## T32B20.g, Tetratricopeptide repeat (TPR)-like superfamily protein in Arabidopsis thaliana

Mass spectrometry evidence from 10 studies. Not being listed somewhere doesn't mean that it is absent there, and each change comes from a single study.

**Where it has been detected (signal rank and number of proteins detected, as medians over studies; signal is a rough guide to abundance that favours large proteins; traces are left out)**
* mature pollen | no. 1500 of 3700 (1 study)
* whole plant | no. 2900 of 10000 (1 study)
* seed | no. 3200 of 7800 (1 study)
* seedling | no. 3200 of 4900 (2 studies, 2100 to 4400)

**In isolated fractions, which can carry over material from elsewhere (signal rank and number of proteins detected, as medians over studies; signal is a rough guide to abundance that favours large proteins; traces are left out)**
* leaf nuclei, nuclear extract | no. 100 of 1600 (1 study)
* inflorescence, nuclei-enriched extract | no. 220 of 3200 (1 study)

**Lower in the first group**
* Cvi-0 vs Col-0, imbibed seeds, monosomal fraction, in seeds of Arabidopsis thaliana accession Cvi-0 vs seeds of Arabidopsis thaliana accession Col-0: 1.9× (n=3)
* var1-1 mutant vs wild type, under cold stress at 12 °C, in whole Arabidopsis thaliana plants: 1.7× (n=3)

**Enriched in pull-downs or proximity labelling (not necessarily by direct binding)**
* U1 snRNA pull-down vs lacZ control oligonucleotide, in formaldehyde-crosslinked seedlings of Arabidopsis thaliana, snRNA pull-downs with biotinylated antisense oligonucleotides: quantified only in U1 snRNA (n=3)